Snx30 (Sorting nexin-30), Rattus norvegicus

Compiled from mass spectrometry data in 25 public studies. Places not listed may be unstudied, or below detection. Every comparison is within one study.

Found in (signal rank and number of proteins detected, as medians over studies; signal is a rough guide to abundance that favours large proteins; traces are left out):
• cerebellum molecular layer: rank 1300 of 5100 (1 study)
• frontal cortex: rank 1500 of 5800 (2 studies, 1300 to 1700)
• hippocampus: rank 1800 of 5600 (5 studies, 1500 to 2200)
• NR8383 cells: rank 2100 of 6000 (1 study)
• neurointermediate lobe of pituitary: rank 2400 of 7400 (2 studies, 2200 to 2600)
• cerebellar white matter: rank 2000 of 4900 (1 study)
• medial prefrontal cortex: rank 1900 of 4500 (1 study)
• spinal cord: rank 2400 of 6700 (2 studies, 980 to 3800)
• medial amygdala: rank 2100 of 4500 (1 study)
• INS-1E cells: rank 3500 of 10000 (1 study)
• trigeminal ganglion: rank 2400 of 4800 (1 study)
• nucleus accumbens: rank 2800 of 5900 (2 studies, 1600 to 3900)
• bone marrow mesenchymal stromal cells: rank 3100 of 7300 (1 study)
• kidney tubules: rank 3200 of 5900 (1 study)
• INS-1 cells: rank 3200 of 5000 (1 study)
• kidney: rank 4100 of 7600 (2 studies, 3100 to 5100)
• cardiomyocytes: rank 3600 of 5500 (1 study)
• primitive heart tube: rank 4700 of 7100 (1 study)

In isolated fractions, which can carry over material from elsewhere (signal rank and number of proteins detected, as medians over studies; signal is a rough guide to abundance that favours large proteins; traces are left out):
• brain, synaptic vesicles: rank 870 of 3200 (1 study)
• frontal cortex, synaptosomes: rank 1700 of 6700 (1 study)

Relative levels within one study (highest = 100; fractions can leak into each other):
• fractions of INS-1E cells: cytoplasm 100, whole 58, membranes 43, nucleus 13

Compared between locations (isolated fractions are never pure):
• Rattus norvegicus INS-1E cells | membrane fraction vs total lysate | 1.7× lower (n=3)
• Rattus norvegicus INS-1E cells | nucleus vs total lysate | 4.7× lower (n=3)